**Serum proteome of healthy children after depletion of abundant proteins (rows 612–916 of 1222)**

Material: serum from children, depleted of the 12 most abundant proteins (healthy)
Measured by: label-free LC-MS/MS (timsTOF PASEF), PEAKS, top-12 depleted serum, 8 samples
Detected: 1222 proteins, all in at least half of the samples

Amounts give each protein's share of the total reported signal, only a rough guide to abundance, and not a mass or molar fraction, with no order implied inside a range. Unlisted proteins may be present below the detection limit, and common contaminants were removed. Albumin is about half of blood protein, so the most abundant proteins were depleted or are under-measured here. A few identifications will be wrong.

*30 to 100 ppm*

ACTBL2
ACTN1
AEBP1
AK2
APP
ARG1
ASGR2
ATP6V1A
B2M
BCAM
BPGM
BST1
C1QA
CAMP
CAPN1
CCT8
CFHR1
CHL1
COL14A1
COPB1
COPS5
CORO1C
CTH
DDB1
ECH1
EFEMP1
EPHA7
GDI1
GMPPB
GP5
GPT
GSS
HBG2
HLA-E
HYOU1
ICAM3
IFIT2
IGHV3-15
IL1RL1
ILF3
IPO5
ISLR
ITGA2B
KHK
LCP1
LILRA3
MX1
NASP
NCL
NME2
PFN1
PRDX2
PSAP
PSMB8
PSMD5
PTGR1
RAB7A
ROBO4
RPLP2
RPSA
S100A9
SEMA4B
SEPHS2
SIGLEC14
SPON1
TPM4
USP14
XRCC5
YBX1

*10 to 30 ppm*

ACTR1A
ACY3
ADAMTS13
ADIPOQ
ADK
ADSL
ADSS2
AGMAT
AIFM1
AKR1C4
AKR7A3
ALPL
APOC4
ARPC1B
ARPC3
ART3
ATIC
BAAT
BLMH
BPNT1
CCT2
CCT3
CD248
CD93
CES1
CKMT1A
COL18A1
COL5A1
COL6A2
COPS8
CORO1A
CPA1
CRP
CRYZ
CSPG4
CST3
CTBS
CTSC
CTSL
CYB5A
CYFIP1
DHX9
ECHDC3
EIF2S3
EIF3I
EMILIN1
ENG
ERP44
EXTL2
F7
FDPS
FGGY
FKBP4
FN3K
FSCN1
FSTL1
G3BP1
GALE
GARS1
GDA
GMPR2
GNPDA1
GPHN
GSTA1
H2BC18
H4C1
HAAO
HAO1
HEG1
HMCN1
HMGCS1
HSP90AB4P
HSP90B1
HSPA1A
ICAM2
IFI30
IFIT1
IGFBP1
IGFBP6
IGHV3-53
IGHV3-9
IGKV1-39
IGKV2-30
IGKV3-11
IGKV3-20
IGKV4-1
IGLL5
IGLV8-61
IL1RAP
ISOC1
KCTD12
LMAN2
LSAMP
MAPK1
MDH1
MINPP1
MMUT
MSN
MYL6
NAGK
NAGLU
NAP1L1
NID2
NPEPL1
NPM1
NRP1
NUCB1
OAF
OLFML2B
PAH
PARK7
PCSK9
PDIA3
PGAM1
PGK2
PIGR
PITPNB
PLXNB2
PPIA
PPIB
PPP1CA
PPP1R7
PPP5C
PRG2
PSMA1
PSMD11
PSMD2
PTPN6
PTPRF
PTPRJ
PTX3
PVR
RAB14
RABGGTA
RAN
RBBP7
REN
RHOG
RPL10A
SARS1
SCP2
SOD2
STAT1
STAT3
TCP1
THBS2
TPI1
TPM3
TSN
TSNAX
TXNRD1
TXNRD2
UBA1
UBA3
UGDH
YWHAH

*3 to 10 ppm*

ACSM2A
ADGRE5
AKR1A1
AP1M1
ARHGDIB
AZU1
B4GAT1
CD55
CETP
CHGA
CMPK2
COL11A2
COL1A2
COPS3
CRYM
CSF1R
DCPS
DECR1
DIAPH1
DPYSL2
DSC2
ECHS1
EIF3D
EXT2
FAM20C
FBLN5
FBN1
FERMT3
FMOD
GFUS
GNPTG
GNS
GP6
GSTA2
HNRNPA1
HNRNPAB
HNRNPU
IGKV2D-40
ITGB1
LAMP2
MADCAM1
MAN2A1
MARCO
ME2
MMP19
MPO
NECTIN1
NEO1
OPLAH
PCBP1
PGLS
PLXDC2
PNPO
PPAT
PPM1A
PRKAR2A
PSMB2
RAB1A
RARRES1
REG1A
RHOA
RPS20
RPS3
SEMA4A
SERPINA11
SERPINB2
SPR
SSBP1
SYNCRIP
THOP1
TIE1
TIMD4
TPD52
TRIM28
UROC1
WFIKKN2
XYLB
YWHAB
YWHAG
YWHAQ